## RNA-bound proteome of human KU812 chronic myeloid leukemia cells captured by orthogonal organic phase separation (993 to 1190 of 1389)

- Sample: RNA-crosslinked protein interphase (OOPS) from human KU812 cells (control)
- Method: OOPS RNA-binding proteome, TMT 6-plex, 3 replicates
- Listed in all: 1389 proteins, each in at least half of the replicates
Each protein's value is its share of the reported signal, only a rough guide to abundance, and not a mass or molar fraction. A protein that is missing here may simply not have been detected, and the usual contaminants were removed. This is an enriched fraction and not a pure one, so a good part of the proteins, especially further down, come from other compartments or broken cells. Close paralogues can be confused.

993. MRPS16 Small ribosomal subunit protein bS16m [Q9Y3D3] [110 ppm, usual location: mitochondrion]
994. TXLNA Alpha-taxilin [P40222] [110 ppm]
995. TST Thiosulfate sulfurtransferase [Q16762] [110 ppm, usual location: mitochondrion]
996. PDHA1 Pyruvate dehydrogenase E1 component subunit alpha, somatic form, mitochondrial [P08559] [110 ppm, usual location: mitochondrion]
997. ZC3H14 Zinc finger CCCH domain-containing protein 14 [H0YJA2] [110 ppm]
998. UBQLN1 Ubiquilin-1 [Q9UMX0] [110 ppm, usual location: cytoplasm and nucleus]
999. PSMA3 Proteasome subunit alpha type-3 [P25788] [110 ppm, usual location: cytoplasm and nucleus]
1000. EXOSC6 Exosome complex component MTR3 [Q5RKV6] [110 ppm, usual location: cytoplasm and nucleus]
1001. MRTO4 mRNA turnover protein 4 homolog [Q9UKD2] [110 ppm, usual location: nucleus and nucleolus]
1002. CD320 CD320 antigen [Q9NPF0] [110 ppm, usual location: cell membrane]
1003. MTPN Myotrophin [P58546] [110 ppm, usual location: cytoplasm and nucleus]
1004. NUDT4 Diphosphoinositol polyphosphate phosphohydrolase 2 [Q9NZJ9] [110 ppm, usual location: cytoplasm]
1005. MRPL23 Large ribosomal subunit protein uL23m [Q16540] [110 ppm, usual location: mitochondrion]
1006. CNPY3 Protein canopy homolog 3 [Q9BT09] [110 ppm, usual location: endoplasmic reticulum]
1007. RPLP1 Large ribosomal subunit protein P1 [P05386] [110 ppm]
1008. LETM1 Mitochondrial proton/calcium exchanger protein [O95202] [100 ppm, usual location: mitochondrion]
1009. RHOG Rho-related GTP-binding protein RhoG [P84095] [100 ppm, usual location: cell membrane]
1010. CD46 Membrane cofactor protein [P15529] [100 ppm, usual location: cytoplasmic vesicle and secretory vesicle]
1011. CCAR1 Cell division cycle and apoptosis regulator protein 1 [Q8IX12] [100 ppm, usual location: cytoplasm and perinuclear region]
1012. YLPM1 YLP motif containing 1 [H0YIQ2] [100 ppm]
1013. YWHAH 14-3-3 protein eta [Q04917] [100 ppm]
1014. QSOX2 Sulfhydryl oxidase 2 [Q6ZRP7] [100 ppm, usual location: membrane and secreted]
1015. RPA2 Replication protein A 32 kDa subunit [P15927] [100 ppm, usual location: nucleus and pml body]
1016. GAPVD1 GTPase-activating protein and VPS9 domain-containing protein 1 [Q14C86] [100 ppm, usual location: membrane and endosome]
1017. RCC2 Protein RCC2 [Q9P258] [100 ppm, usual location: nucleus and nucleolus]
1018. MRPL9 Large ribosomal subunit protein bL9m [Q9BYD2] [100 ppm, usual location: mitochondrion]
1019. DLAT Acetyltransferase component of pyruvate dehydrogenase complex [A0A7P0T997] [100 ppm]
1020. PEF1 Peflin [Q9UBV8] [100 ppm, usual location: cytoplasm and endoplasmic reticulum]
1021. SNAP29 Synaptosomal-associated protein 29 [O95721] [100 ppm, usual location: cytoplasm and Golgi]
1022. NDRG2 Protein NDRG2 [G3V2I9] [100 ppm]
1023. RPS27 Small ribosomal subunit protein eS27 [P42677] [100 ppm, usual location: cytoplasm and nucleus]
1024. NPTN Neuroplastin [Q9Y639] [99 ppm, usual location: cell membrane and postsynaptic density]
1025. HSPA4L Heat shock protein family A (Hsp70) member 4 like [E9PDE8] [99 ppm]
1026. DNM2 Dynamin-2 [P50570] [99 ppm, usual location: cytoplasm and cytoskeleton]
1027. LARP1B La ribonucleoprotein 1B [A0A3B3ISF0] [98 ppm]
1028. TYMS Thymidylate synthase [P04818] [97 ppm, usual location: nucleus and cytoplasm]
1029. TMEM109 Voltage-gated monoatomic cation channel TMEM109 [Q9BVC6] [96 ppm, usual location: nucleus and endoplasmic reticulum]
1030. TCEA1 Transcription elongation factor [A0A1W2PRL9] [96 ppm]
1031. CDCA8 Borealin [Q53HL2] [96 ppm, usual location: nucleus and nucleolus]
1032. ACAT2 Acetyl-CoA acetyltransferase, cytosolic [Q9BWD1] [96 ppm, usual location: cytoplasm and cytosol]
1033. GPATCH1 G patch domain-containing protein 1 [Q9BRR8] [96 ppm]
1034. CISD2 CDGSH iron-sulfur domain-containing protein 2 [Q8N5K1] [95 ppm, usual location: endoplasmic reticulum and mitochondrion]
1035. MPG DNA-3-methyladenine glycosylase [P29372] [95 ppm, usual location: cytoplasm and mitochondrion]
1036. CAVIN2 Caveolae-associated protein 2 [O95810] [95 ppm, usual location: cytoplasm and cytosol]
1037. RPL15 Ribosomal protein L15 [E7EQV9] [94 ppm]
1038. AAGAB Alpha- and gamma-adaptin-binding protein p34 [Q6PD74] [94 ppm, usual location: cytoplasm and cytosol]
1039. PIN1 Peptidyl-prolyl cis-trans isomerase NIMA-interacting 1 [Q13526] [93 ppm, usual location: nucleus and cytoplasm]
1040. TUT7 Terminal uridylyltransferase 7 [Q5VYS8] [92 ppm, usual location: cytoplasm]
1041. ACADM Medium-chain specific acyl-CoA dehydrogenase, mitochondrial [Q5T4U5] [92 ppm]
1042. NUP54 Nucleoporin 54 [A0A8Q3WLP2] [91 ppm]
1043. RTRAF RNA transcription, translation and transport factor protein [Q9Y224] [90 ppm, usual location: nucleus and cytoplasm]
1044. UBE2S Ubiquitin conjugating enzyme E2 S [K7EPJ1] [90 ppm]
1045. HADHB Trifunctional enzyme subunit beta, mitochondrial [P55084] [90 ppm, usual location: mitochondrion and endoplasmic reticulum]
1046. CBFB Core-binding factor subunit beta [A0A494C0A9] [90 ppm]
1047. MAGED2 MAGE family member D2 [Q5H909] [90 ppm]
1048. DSP Desmoplakin [P15924] [89 ppm, usual location: cell junction and desmosome]
1049. PPP2R1B Serine/threonine-protein phosphatase 2A 65 kDa regulatory subunit A beta isoform [P30154] [87 ppm]
1050. NUP98 Nucleoporin 98 and 96 precursor [A0A8V8TQG1] [87 ppm]
1051. EPPK1 Epiplakin [P58107] [87 ppm, usual location: cytoplasm and cytoskeleton]
1052. CGRRF1 Cell growth regulator with RING finger domain protein 1 [Q99675] [86 ppm, usual location: nucleus and endoplasmic reticulum]
1053. MAGEC2 Melanoma-associated antigen C2 [Q9UBF1] [86 ppm, usual location: cytoplasm and nucleus]
1054. HARS1 Histidine--tRNA ligase, cytoplasmic [A0A6Q8PHA5] [86 ppm]
1055. LSM8 U6 snRNA-associated Sm-like protein LSm8 [O95777] [86 ppm, usual location: nucleus]
1056. RUVBL2 RuvB-like 2 [Q9Y230] [85 ppm, usual location: nucleus and nucleoplasm]
1057. CNDP2 Cytosolic non-specific dipeptidase [Q96KP4] [85 ppm, usual location: cytoplasm]
1058. UBXN7 UBX domain-containing protein 7 [O94888] [85 ppm, usual location: nucleus]
1059. MTHFD1 C-1-tetrahydrofolate synthase, cytoplasmic [F5H2F4] [84 ppm]
1060. PSMA4 Proteasome subunit alpha type-4 [P25789] [84 ppm, usual location: cytoplasm and nucleus]
1061. NKTR NK-tumor recognition protein [P30414] [84 ppm, usual location: cell membrane]
1062. CDC37 Hsp90 co-chaperone Cdc37 [Q16543] [83 ppm, usual location: cytoplasm]
1063. CHMP2A Charged multivesicular body protein 2A [M0R1T5] [83 ppm]
1064. CLINT1 Clathrin interactor 1 [Q14677] [83 ppm, usual location: cytoplasm and perinuclear region]
1065. DAP3 Small ribosomal subunit protein mS29 [P51398] [83 ppm, usual location: mitochondrion]
1066. DBN1 Drebrin [Q16643] [83 ppm, usual location: cytoplasm and cell projection]
1067. MFAP1 Microfibrillar-associated protein 1 [P55081] [82 ppm, usual location: nucleus]
1068. AKR1C1 Aldo-keto reductase family 1 member C1 [Q04828] [82 ppm, usual location: cytoplasm and cytosol]
1069. UBE2V2 Ubiquitin-conjugating enzyme E2 variant 2 [Q15819] [82 ppm]
1070. FAM50A Family with sequence similarity 50 member A [B0S8I6] [82 ppm]
1071. PDCL3 Phosducin-like protein 3 [Q9H2J4] [82 ppm, usual location: cytoplasm and perinuclear region]
1072. CT45A10 Cancer/testis antigen family 45 member A10 [P0DMU9] [81 ppm, usual location: nucleus]
1073. PPP2R5C Serine/threonine-protein phosphatase 2A 56 kDa regulatory subunit [A0A8Q3WKR3] [81 ppm]
1074. SPCS2 Signal peptidase complex subunit 2 [E9PL01] [81 ppm]
1075. C8orf33 Chromosome 8 open reading frame 33 [A0A3B3IT54] [81 ppm]
1076. EXOSC10 Exosome complex component 10 [Q01780] [81 ppm, usual location: cytoplasm and nucleus]
1077. ARHGEF1 Rho guanine nucleotide exchange factor 1 [A0A8V8TP90] [81 ppm]
1078. NAA10 N-alpha-acetyltransferase 10 [P41227] [81 ppm, usual location: cytoplasm and nucleus]
1079. S100A11 Protein S100-A11 [P31949] [81 ppm, usual location: cytoplasm and nucleus]
1080. CRTAP Cartilage-associated protein [O75718] [81 ppm, usual location: secreted and extracellular space]
1081. RNPC3 RNA-binding region-containing protein 3 [Q96LT9] [80 ppm, usual location: nucleus]
1082. SAMSN1 SAM domain-containing protein SAMSN-1 [Q9NSI8] [80 ppm, usual location: nucleus and cytoplasm]
1083. CPEB4 Cytoplasmic polyadenylation element-binding protein 4 [Q17RY0] [80 ppm, usual location: cytoplasm and cell projection]
1084. RBM42 RNA-binding protein 42 [Q9BTD8] [79 ppm, usual location: nucleus and cytoplasm]
1085. CSNK2A1 Casein kinase 2 alpha 1 [E7EU96] [79 ppm]
1086. USP9X ubiquitinyl hydrolase 1 [A0A994J4T3] [79 ppm]
1087. UBE2M NEDD8-conjugating enzyme Ubc12 [P61081] [79 ppm]
1088. CHTOP Chromatin target of PRMT1 protein [Q9Y3Y2] [79 ppm, usual location: nucleus and nucleolus]
1089. DDX1 ATP-dependent RNA helicase [A0A7I2V4F0] [79 ppm]
1090. SAP18 Histone deacetylase complex subunit SAP18 [O00422] [79 ppm, usual location: nucleus and cytoplasm]
1091. OGA Protein O-GlcNAcase [O60502] [79 ppm, usual location: nucleus and cytoplasm]
1092. DCUN1D5 DCN1-like protein 5 [Q9BTE7] [79 ppm, usual location: nucleus and cytoplasm]
1093. CTNNBL1 Beta-catenin-like protein 1 [Q8WYA6] [78 ppm, usual location: nucleus and cytoplasm]
1094. CCDC86 Coiled-coil domain-containing protein 86 [Q9H6F5] [78 ppm, usual location: nucleus and chromosome]
1095. ZFR Zinc finger RNA-binding protein [Q96KR1] [78 ppm, usual location: nucleus and cytoplasm]
1096. IRF3 Interferon regulatory factor 3 [Q14653] [78 ppm, usual location: cytoplasm and nucleus]
1097. RPS21 Small ribosomal subunit protein eS21 [P63220] [78 ppm, usual location: cytoplasm and cytosol]
1098. RBM38 RNA-binding protein 38 [Q9H0Z9] [77 ppm, usual location: cytoplasm and cytosol]
1099. PRKRA Protein activator of interferon induced protein kinase EIF2AK2 [A0A7I2V5H3] [77 ppm]
1100. UTP3 Something about silencing protein 10 [Q9NQZ2] [77 ppm, usual location: nucleus and nucleolus]
1101. ERI1 3'-5' exoribonuclease 1 [Q8IV48] [77 ppm, usual location: cytoplasm and nucleus]
1102. CSNK2B Casein kinase II subunit beta [P67870] [77 ppm, usual location: nucleus]
1103. PPP6R3 Protein phosphatase 6 regulatory subunit 3 [H7BXH2] [76 ppm]
1104. VDAC1 Non-selective voltage-gated ion channel VDAC1 [P21796] [76 ppm, usual location: mitochondrion and cell membrane]
1105. UBQLN2 Ubiquilin-2 [Q9UHD9] [76 ppm, usual location: cytoplasm and nucleus]
1106. MRPS28 Small ribosomal subunit protein bS1m [Q9Y2Q9] [76 ppm, usual location: mitochondrion]
1107. SRM Spermidine synthase [P19623] [76 ppm]
1108. IDH1 Isocitrate dehydrogenase [NADP] cytoplasmic [O75874] [75 ppm, usual location: cytoplasm and cytosol]
1109. GALNT5 Polypeptide N-acetylgalactosaminyltransferase 5 [Q7Z7M9] [75 ppm, usual location: Golgi]
1110. ATL3 Atlastin GTPase 3 [F5H6I7] [75 ppm]
1111. NCAPD2 Condensin complex subunit 1 [Q15021] [75 ppm, usual location: nucleus and cytoplasm]
1112. SDHB Succinate dehydrogenase [ubiquinone] iron-sulfur subunit, mitochondrial [P21912] [75 ppm, usual location: mitochondrion]
1113. CEP170 Centrosomal protein of 170 kDa [Q5SW79] [75 ppm, usual location: cytoplasm and cytoskeleton]
1114. AZGP1 Zinc-alpha-2-glycoprotein [P25311] [75 ppm, usual location: secreted]
1115. SERPINB1 Leukocyte elastase inhibitor [P30740] [74 ppm, usual location: secreted and cytoplasm]
1116. MANF Mesencephalic astrocyte-derived neurotrophic factor [P55145] [74 ppm, usual location: secreted and endoplasmic reticulum]
1117. PNP Purine nucleoside phosphorylase [G3V5M2] [74 ppm]
1118. MKRN2 E3 ubiquitin-protein ligase makorin-2 [Q9H000] [74 ppm, usual location: cytoplasm and nucleus]
1119. GTF2E2 Transcription initiation factor IIE subunit beta [P29084] [74 ppm, usual location: nucleus]
1120. SYPL1 Synaptophysin like 1 [C9JYN0] [73 ppm]
1121. LSG1 Large subunit GTPase 1 homolog [Q9H089] [73 ppm, usual location: cytoplasm and endoplasmic reticulum]
1122. CACTIN Splicing factor Cactin [Q8WUQ7] [73 ppm, usual location: nucleus and cytoplasm]
1123. PUM2 Pumilio homolog 2 [Q8TB72] [73 ppm, usual location: cytoplasm and cytoplasmic granule]
1124. UFL1 E3 UFM1-protein ligase 1 [O94874] [73 ppm, usual location: endoplasmic reticulum and cytoplasm]
1125. PPP1R8 Nuclear inhibitor of protein phosphatase 1 [Q12972] [73 ppm, usual location: nucleus and cytoplasm]
1126. BCCIP BRCA2 and CDKN1A-interacting protein [Q9P287] [72 ppm, usual location: nucleus and cytoplasm]
1127. ITGAV Integrin subunit alpha V [A0A8V8TKI2] [72 ppm]
1128. MRPL1 Large ribosomal subunit protein uL1m [Q9BYD6] [72 ppm, usual location: mitochondrion]
1129. ATRX DNA helicase [A0A096LNL9] [71 ppm]
1130. CDK5RAP2 CDK5 regulatory subunit-associated protein 2 [Q96SN8] [71 ppm, usual location: cytoplasm and cytoskeleton]
1131. UBA2 SUMO-activating enzyme subunit 2 [Q9UBT2] [71 ppm, usual location: cytoplasm and nucleus]
1132. RPL36AL Ribosomal protein eL42-like [Q969Q0] [69 ppm, usual location: cytoplasm]
1133. PTGFRN Prostaglandin F2 receptor negative regulator [Q9P2B2] [69 ppm, usual location: endoplasmic reticulum and Golgi]
1134. DNAJB6 DnaJ heat shock protein family (Hsp40) member B6 [A0A0J9YX62] [68 ppm]
1135. PKP3 Plakophilin-3 [Q9Y446] [68 ppm, usual location: nucleus and cell junction]
1136. OXSR1 Serine/threonine-protein kinase OSR1 [O95747] [68 ppm, usual location: cytoplasm]
1137. TBCA Tubulin-specific chaperone A [O75347] [67 ppm, usual location: cytoplasm and cytoskeleton]
1138. SRSF8 Serine/arginine-rich splicing factor 8 [Q9BRL6] [67 ppm, usual location: nucleus]
1139. VBP1 Prefoldin subunit 3 [P61758] [67 ppm, usual location: cytoplasm and nucleus]
1140. PDCD6 Programmed cell death protein 6 [O75340] [67 ppm, usual location: endoplasmic reticulum and cytoplasmic vesicle]
1141. SEC22B Vesicle-trafficking protein SEC22b [O75396] [66 ppm, usual location: endoplasmic reticulum and Golgi]
1142. FKBP5 Peptidyl-prolyl cis-trans isomerase FKBP5 [Q13451] [66 ppm, usual location: cytoplasm and nucleus]
1143. ATXN10 Ataxin-10 [Q9UBB4] [66 ppm, usual location: cytoplasm and perinuclear region]
1144. SCAF11 Protein SCAF11 [Q99590] [66 ppm, usual location: nucleus]
1145. NUDT5 Nudix hydrolase 5 [A6NFX8] [66 ppm]
1146. UBAP2 Ubiquitin associated protein 2 [A0A8C8MQ70] [65 ppm]
1147. ACADVL Very long-chain specific acyl-CoA dehydrogenase, mitochondrial [P49748] [65 ppm, usual location: mitochondrion]
1148. MED1 Mediator of RNA polymerase II transcription subunit 1 [Q15648] [65 ppm, usual location: nucleus]
1149. TPST2 Protein-tyrosine sulfotransferase 2 [O60704] [65 ppm, usual location: Golgi]
1150. BAG2 BAG family molecular chaperone regulator 2 [O95816] [64 ppm]
1151. ACLY ATP-citrate synthase [P53396] [64 ppm, usual location: cytoplasm and cytosol]
1152. CCNA2 Cyclin-A2 [P20248] [64 ppm, usual location: nucleus and cytoplasm]
1153. DRG1 Developmentally-regulated GTP-binding protein 1 [Q9Y295] [64 ppm, usual location: nucleus and cytoplasm]
1154. LUC7L Putative RNA-binding protein Luc7-like 1 [Q9NQ29] [64 ppm]
1155. SMAP2 Stromal membrane-associated protein 2 [Q8WU79] [64 ppm, usual location: cytoplasm]
1156. RAB11A Ras-related protein Rab-11A [P62491] [64 ppm, usual location: cell membrane and endosome membrane]
1157. RO60 RNA-binding protein RO60 [P10155] [63 ppm, usual location: cytoplasm]
1158. TUBB6 Tubulin beta-6 chain [Q9BUF5] [63 ppm, usual location: cytoplasm and cytoskeleton]
1159. CPOX Oxygen-dependent coproporphyrinogen-III oxidase, mitochondrial [P36551] [62 ppm, usual location: mitochondrion]
1160. CPSF7 Cleavage and polyadenylation specificity factor subunit 7 [Q8N684] [62 ppm, usual location: nucleus and cytoplasm]
1161. REXO4 RNA exonuclease 4 [Q9GZR2] [61 ppm, usual location: nucleus and nucleolus]
1162. NHERF1 Na(+)/H(+) exchange regulatory cofactor NHE-RF1 [O14745] [61 ppm, usual location: cytoplasm and apical cell membrane]
1163. FAM133B Family with sequence similarity 133 member B [G3XAI9] [61 ppm]
1164. TTC1 Tetratricopeptide repeat domain 1 [A0A804HKC5] [61 ppm]
1165. DDX41 Probable ATP-dependent RNA helicase DDX41 [Q9UJV9] [61 ppm, usual location: nucleus and cytoplasm]
1166. CT47A1 Cancer/testis antigen 47A [Q5JQC4] [61 ppm]
1167. NELFCD Negative elongation factor complex member C/D [X6RLT1] [61 ppm]
1168. METTL16 RNA N(6)-adenosine-methyltransferase METTL16 [Q86W50] [61 ppm, usual location: nucleus and cytoplasm]
1169. ECI1 Enoyl-CoA delta isomerase 1, mitochondrial [P42126] [61 ppm, usual location: mitochondrion]
1170. RPAP3 RNA polymerase II-associated protein 3 [Q9H6T3] [61 ppm]
1171. APOL2 Apolipoprotein L2 [Q9BQE5] [61 ppm, usual location: cytoplasm]
1172. ATP5F1D ATP synthase F(1) complex subunit delta, mitochondrial [P30049] [61 ppm, usual location: mitochondrion]
1173. PSMD5 26S proteasome non-ATPase regulatory subunit 5 [Q16401] [60 ppm]
1174. FASN Fatty acid synthase [P49327] [60 ppm, usual location: cytoplasm and melanosome]
1175. NIBAN2 Protein Niban 2 [Q96TA1] [60 ppm, usual location: cytoplasm and cytosol]
1176. HAT1 Histone acetyltransferase type B catalytic subunit [O14929] [59 ppm, usual location: nucleus and mitochondrion]
1177. ZC3H13 Zinc finger CCCH domain-containing protein 13 [Q5T200] [59 ppm, usual location: nucleus and nucleoplasm]
1178. HSPBP1 Hsp70-binding protein 1 [Q9NZL4] [59 ppm]
1179. TNPO2 Transportin-2 [O14787] [59 ppm, usual location: cytoplasm and nucleus]
1180. EFTUD2 116 kDa U5 small nuclear ribonucleoprotein component [Q15029] [59 ppm, usual location: nucleus]
1181. LYZ Lysozyme C [P61626] [59 ppm, usual location: secreted]
1182. HDDC2 5'-deoxynucleotidase HDDC2 [Q7Z4H3] [59 ppm]
1183. CDK9 Cyclin-dependent kinase 9 [P50750] [59 ppm, usual location: nucleus and cytoplasm]
1184. CLPP ATP-dependent Clp protease proteolytic subunit, mitochondrial [Q16740] [59 ppm, usual location: mitochondrion]
1185. STUB1 E3 ubiquitin-protein ligase CHIP [Q9UNE7] [58 ppm, usual location: cytoplasm and nucleus]
1186. TPM1 Tropomyosin 1 [H7BYY1] [58 ppm]
1187. HMOX2 heme oxygenase (biliverdin-producing) [A0A087WT44] [58 ppm]
1188. SRP54 Signal recognition particle 54 kDa protein [A0A7P0PJI2] [58 ppm]
1189. TPMT Thiopurine S-methyltransferase [P51580] [57 ppm, usual location: cytoplasm]
1190. NDUFV2 NADH dehydrogenase [ubiquinone] flavoprotein 2, mitochondrial [E7EPT4] [57 ppm]